Neurospora crassa NCU10273 Hsc70 cochaperone

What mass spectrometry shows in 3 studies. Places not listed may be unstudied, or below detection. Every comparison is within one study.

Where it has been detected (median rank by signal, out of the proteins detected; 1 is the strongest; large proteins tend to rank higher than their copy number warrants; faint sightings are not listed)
- cultured cells: rank 780 of 3200 (2 studies, 680 to 890)
- conidia: rank 1400 of 3600 (1 study)
- mycelium: rank 1400 of 3600 (1 study)